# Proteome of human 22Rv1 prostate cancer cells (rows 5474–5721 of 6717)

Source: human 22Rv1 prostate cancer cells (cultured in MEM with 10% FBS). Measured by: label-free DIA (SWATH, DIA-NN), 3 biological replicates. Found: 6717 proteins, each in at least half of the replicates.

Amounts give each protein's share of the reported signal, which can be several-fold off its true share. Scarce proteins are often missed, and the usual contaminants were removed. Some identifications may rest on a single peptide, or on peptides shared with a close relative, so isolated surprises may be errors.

5474. ATG9A [Q7Z3C6]	12 ppm
5475. PCMTD1 [Q96MG8]	12 ppm
5476. LTN1 [O94822]	12 ppm
5477. PEX2 [P28328]	11 ppm
5478. PUS7L [Q9H0K6]	11 ppm
5479. C1orf122 [Q6ZSJ8]	11 ppm
5480. TMPPE [Q6ZT21]	11 ppm
5481. ELMO2 [Q96JJ3]	11 ppm
5482. EPN2 [O95208]	11 ppm
5483. PPP1R2 [P41236]	11 ppm
5484. NCAPH2 [Q6IBW4]	11 ppm
5485. GGA3 [Q9NZ52]	11 ppm
5486. WDR7 [Q9Y4E6]	11 ppm
5487. TNC [P24821]	11 ppm
5488. TBC1D10A [Q9BXI6]	11 ppm
5489. CHAC2 [Q8WUX2]	11 ppm
5490. UXS1 [Q8NBZ7]	11 ppm, found in 2 of 3
5491. PUS3 [Q9BZE2]	11 ppm
5492. CRTC2 [Q53ET0]	11 ppm
5493. MAGED1 [Q9Y5V3]	11 ppm
5494. KAT2A [Q92830]	11 ppm
5495. PPIL2 [Q13356]	11 ppm
5496. HYI [Q5T013]	11 ppm
5497. RPF1 [Q9H9Y2]	11 ppm
5498. DDX11L8 [A8MPP1]	11 ppm
5499. STAM2 [O75886]	11 ppm
5500. SYNJ2 [O15056]	11 ppm
5501. TGFBR2 [P37173]	11 ppm
5502. TCEAL3 [Q969E4]	11 ppm
5503. TXNDC15 [Q96J42]	11 ppm
5504. NSUN6 [Q8TEA1]	11 ppm
5505. ATG101 [Q9BSB4]	11 ppm, found in 2 of 3
5506. AGO1 [Q9UL18]	11 ppm
5507. USP25 [Q9UHP3]	11 ppm
5508. UPF3B [Q9BZI7]	11 ppm
5509. OGDHL [Q9ULD0]	11 ppm
5510. GEMIN8 [Q9NWZ8]	11 ppm
5511. RFX2 [P48378]	11 ppm
5512. ARAP1 [Q96P48]	11 ppm
5513. SH3GLB1 [Q9Y371]	11 ppm
5514. TAF15 [Q92804]	11 ppm
5515. GGT1 [P19440]	11 ppm
5516. NFYA [P23511]	11 ppm
5517. CKAP2 [Q8WWK9]	11 ppm
5518. SPPL2A [Q8TCT8]	11 ppm
5519. NUF2 [Q9BZD4]	11 ppm
5520. SLC7A11 [Q9UPY5]	11 ppm
5521. LMBRD2 [Q68DH5]	11 ppm
5522. NKTR [P30414]	11 ppm
5523. PEX26 [Q7Z412]	11 ppm
5524. FKBPL [Q9UIM3]	11 ppm
5525. DYRK1A [Q13627]	11 ppm
5526. EML3 [Q32P44]	11 ppm
5527. DTNB [O60941]	11 ppm
5528. CD59 [P13987]	11 ppm
5529. KIF1B [O60333]	11 ppm
5530. MALT1 [Q9UDY8]	11 ppm
5531. MED25 [Q71SY5]	11 ppm
5532. RTN2 [O75298]	11 ppm
5533. NOMO3/NOMO2 [P69849]	11 ppm
5534. PCNT [O95613]	11 ppm
5535. TMTC3 [Q6ZXV5]	11 ppm
5536. ERCC1 [P07992]	11 ppm
5537. ATF7IP [Q6VMQ6]	11 ppm
5538. IFT74 [Q96LB3]	11 ppm
5539. WDR89 [Q96FK6]	11 ppm
5540. FHOD1 [Q9Y613]	11 ppm
5541. HAUS7 [Q99871]	11 ppm, found in 2 of 3
5542. CAND2 [O75155]	11 ppm
5543. SLC35B4 [Q969S0]	11 ppm
5544. GAN [Q9H2C0]	11 ppm
5545. TEFM [Q96QE5]	11 ppm
5546. HOXB13 [Q92826]	11 ppm
5547. ITPKC [Q96DU7]	11 ppm
5548. SMPD1 [P17405]	11 ppm
5549. ACSS1 [Q9NUB1]	11 ppm
5550. BORCS7 [Q96B45]	11 ppm
5551. YPEL5 [P62699]	11 ppm
5552. TRIM27 [P14373]	11 ppm
5553. IGF1R [P08069]	11 ppm
5554. DPAGT1 [Q9H3H5]	11 ppm
5555. ATG5 [Q9H1Y0]	11 ppm
5556. SRFBP1 [Q8NEF9]	11 ppm
5557. NOL8 [Q76FK4]	11 ppm
5558. RBMXL1 [Q96E39]	11 ppm
5559. CACUL1 [Q86Y37]	11 ppm
5560. FNDC3A [Q9Y2H6]	11 ppm
5561. ZER1 [Q7Z7L7]	11 ppm
5562. GIGYF1 [O75420]	11 ppm
5563. CNNM4 [Q6P4Q7]	11 ppm
5564. GLS2 [Q9UI32]	11 ppm
5565. ZNF346 [Q9UL40]	11 ppm
5566. SEC22A [Q96IW7]	11 ppm
5567. AP4S1 [Q9Y587]	11 ppm
5568. KDM5B [Q9UGL1]	11 ppm
5569. FAM193A [P78312]	11 ppm, found in 2 of 3
5570. RAD1 [O60671]	11 ppm
5571. PGBD3 [Q8N328]	11 ppm
5572. RAB34 [Q9BZG1]	11 ppm
5573. RAB8B [Q92930]	11 ppm, found in 2 of 3
5574. GIT2 [Q14161]	11 ppm
5575. ARSB [P15848]	11 ppm
5576. SMCR8 [Q8TEV9]	11 ppm
5577. RNF169 [Q8NCN4]	11 ppm
5578. MIB2 [Q96AX9]	11 ppm
5579. MIDEAS [Q6PJG2]	11 ppm
5580. TRMT13 [Q9NUP7]	11 ppm
5581. ITSN1 [Q15811]	11 ppm
5582. TUBB2B [Q9BVA1]	11 ppm
5583. MBOAT2 [Q6ZWT7]	11 ppm
5584. MPHOSPH8 [Q99549]	11 ppm
5585. DCP2 [Q8IU60]	11 ppm
5586. PLEKHM2 [Q8IWE5]	11 ppm
5587. CHPF [Q8IZ52]	11 ppm
5588. ITGA6 [P23229]	11 ppm
5589. SLC35E1 [Q96K37]	11 ppm
5590. NOPCHAP1 [Q8N5I9]	11 ppm
5591. MCUB [Q9NWR8]	11 ppm
5592. FAM120B [Q96EK7]	11 ppm
5593. PIGA [P37287]	11 ppm
5594. UBE2J1 [Q9Y385]	11 ppm
5595. PASK [Q96RG2]	11 ppm
5596. WWP2 [O00308]	11 ppm
5597. CUL7 [Q14999]	11 ppm
5598. MIGA2 [Q7L4E1]	11 ppm
5599. MIS18A [Q9NYP9]	11 ppm
5600. KLHL9 [Q9P2J3]	11 ppm
5601. GPATCH1 [Q9BRR8]	11 ppm
5602. UBL7 [Q96S82]	11 ppm
5603. LIPK [Q5VXJ0]	11 ppm, found in 2 of 3
5604. NKAP [Q8N5F7]	11 ppm
5605. NR2F2 [P24468]	11 ppm
5606. F8A1 [P23610]	11 ppm
5607. TTC17 [Q96AE7]	11 ppm
5608. PARVB [Q9HBI1]	11 ppm
5609. TRIM65 [Q6PJ69]	11 ppm
5610. DROSHA [Q9NRR4]	11 ppm
5611. PGS1 [Q32NB8]	11 ppm
5612. C9orf78 [Q9NZ63]	11 ppm
5613. ZBTB11 [O95625]	11 ppm
5614. THAP11 [Q96EK4]	11 ppm
5615. TTF2 [Q9UNY4]	11 ppm
5616. FNTB [P49356]	11 ppm
5617. DHX32 [Q7L7V1]	11 ppm
5618. BCR [P11274]	11 ppm
5619. C2CD2 [Q9Y426]	11 ppm
5620. FARP1 [Q9Y4F1]	11 ppm
5621. SPECC1 [Q5M775]	11 ppm
5622. SEC14L2 [O76054]	11 ppm
5623. ZNF787 [Q6DD87]	11 ppm
5624. CTH [P32929]	11 ppm
5625. KANK1 [Q14678]	11 ppm
5626. TUBGCP6 [Q96RT7]	11 ppm
5627. KIF23 [Q02241]	11 ppm
5628. CCDC127 [Q96BQ5]	11 ppm
5629. TYK2 [P29597]	11 ppm
5630. DMXL2 [Q8TDJ6]	11 ppm
5631. PCF11 [O94913]	11 ppm
5632. KDM4B [O94953]	11 ppm
5633. RTF2 [Q9BY42]	11 ppm
5634. ERCC6 [Q03468]	11 ppm
5635. SRGAP1 [Q7Z6B7]	11 ppm
5636. MRS2 [Q9HD23]	11 ppm
5637. FHIP1B [Q8N612]	11 ppm
5638. DAGLB [Q8NCG7]	11 ppm
5639. BHLHA15 [Q7RTS1]	11 ppm
5640. GLB1L2 [Q8IW92]	11 ppm
5641. FZD6 [O60353]	11 ppm
5642. SERPINI1 [Q99574]	11 ppm
5643. PBXIP1 [Q96AQ6]	11 ppm
5644. POU2F1 [P14859]	11 ppm
5645. ARID4B [Q4LE39]	11 ppm
5646. VWA5B2 [Q8N398]	10 ppm
5647. E2F4 [Q16254]	10 ppm
5648. TAF1 [P21675]	10 ppm
5649. KNOP1 [Q1ED39]	10 ppm
5650. SVIP [Q8NHG7]	10 ppm, found in 2 of 3
5651. MTFR1L [Q9H019]	10 ppm
5652. CIB1 [Q99828]	10 ppm
5653. NDEL1 [Q9GZM8]	10 ppm, found in 2 of 3
5654. NCOA6 [Q14686]	10 ppm
5655. FAS [P25445]	10 ppm
5656. NOTCH1 [P46531]	10 ppm
5657. RAD17 [O75943]	10 ppm
5658. MUC13 [Q9H3R2]	10 ppm
5659. P2RX4 [Q99571]	10 ppm
5660. DSEL [Q8IZU8]	10 ppm
5661. ABHD2 [P08910]	10 ppm
5662. ZG16B [Q96DA0]	10 ppm
5663. CCDC92 [Q53HC0]	10 ppm
5664. CNNM3 [Q8NE01]	10 ppm
5665. FERMT1 [Q9BQL6]	10 ppm
5666. SCYL3 [Q8IZE3]	10 ppm
5667. POLI [Q9UNA4]	10 ppm
5668. IRF6 [O14896]	10 ppm
5669. MTG2 [Q9H4K7]	10 ppm
5670. PITPNC1 [Q9UKF7]	10 ppm, found in 2 of 3
5671. CEP170B [Q9Y4F5]	10 ppm
5672. TRIP10 [Q15642]	10 ppm
5673. POT1 [Q9NUX5]	10 ppm
5674. TRIM26 [Q12899]	10 ppm
5675. KIF14 [Q15058]	10 ppm
5676. CBLB [Q13191]	10 ppm
5677. THADA [Q6YHU6]	10 ppm
5678. HSP90AA4P [Q58FG1]	10 ppm
5679. ST7 [Q9NRC1]	10 ppm
5680. GSTA1/GSTA2 [P08263]	10 ppm, found in 2 of 3
5681. CROCC [Q5TZA2]	10 ppm
5682. SNAP91 [O60641]	10 ppm
5683. AP3S2 [P59780]	10 ppm
5684. AP5M1 [Q9H0R1]	10 ppm
5685. HIRA [P54198]	10 ppm
5686. AFG1L [Q8WV93]	10 ppm
5687. AADAT [Q8N5Z0]	10 ppm
5688. NUTM2B/NUTM2E/NUTM2D/… [A6NNL0]	10 ppm, found in 2 of 3
5689. TNRC6A [Q8NDV7]	10 ppm
5690. KAT8 [Q9H7Z6]	10 ppm
5691. HOOK2 [Q96ED9]	10 ppm
5692. FAM110B [Q8TC76]	10 ppm
5693. ELP4 [Q96EB1]	10 ppm
5694. CASP7 [P55210]	10 ppm
5695. SH3BP5L [Q7L8J4]	10 ppm
5696. NUMBL [Q9Y6R0]	10 ppm, found in 2 of 3
5697. TMEM102 [Q8N9M5]	10 ppm
5698. ZC3HAV1L [Q96H79]	10 ppm
5699. FNBP1 [Q96RU3]	10 ppm
5700. SLC12A4 [Q9UP95]	10 ppm
5701. TRIM32 [Q13049]	10 ppm
5702. METTL5 [Q9NRN9]	10 ppm, found in 2 of 3
5703. TRPS1 [Q9UHF7]	10 ppm
5704. EMSY [Q7Z589]	10 ppm
5705. TAF12 [Q16514]	10 ppm
5706. CYSTM1 [Q9H1C7]	10 ppm
5707. PAPSS2 [O95340]	10 ppm, found in 2 of 3
5708. UBR3 [Q6ZT12]	10 ppm
5709. GATAD2A [Q86YP4]	10 ppm
5710. ENPP4 [Q9Y6X5]	10 ppm
5711. ARHGEF18 [Q6ZSZ5]	10 ppm
5712. RUSC1 [Q9BVN2]	10 ppm
5713. CDAN1 [Q8IWY9]	10 ppm
5714. ATR [Q13535]	10 ppm
5715. STX10 [O60499]	10 ppm
5716. MOCS2 [O96007]	10 ppm
5717. NAA38 [Q9BRA0]	10 ppm
5718. LENG8 [Q96PV6]	10 ppm
5719. KCTD9 [Q7L273]	10 ppm
5720. SLC19A2 [O60779]	10 ppm
5721. POLE4 [Q9NR33]	10 ppm